**Equus caballus PC4 and SFRS1-interacting protein (PSIP1) [A1YAF7]**

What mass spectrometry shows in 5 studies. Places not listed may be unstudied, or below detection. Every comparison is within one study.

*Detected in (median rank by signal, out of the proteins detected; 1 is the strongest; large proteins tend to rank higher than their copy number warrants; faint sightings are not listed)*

- superficial digital flexor tendon [no. 1200 of 4600 (1 study)]
- articular cartilage [no. 1100 of 3000 (1 study)]
- common digital extensor tendon [no. 1500 of 3800 (1 study)]
- endometrium [no. 1100 of 2000 (1 study)]
- right atrium [no. 1700 of 4800 (1 study)]
- right ventricle [no. 1800 of 4600 (1 study)]
- deep digital flexor tendon [no. 1800 of 3900 (1 study)]
- left ventricle [no. 1900 of 4500 (1 study)]
- left atrium [no. 2000 of 4500 (1 study)]
- myofibroblasts [no. 1800 of 3200 (1 study)]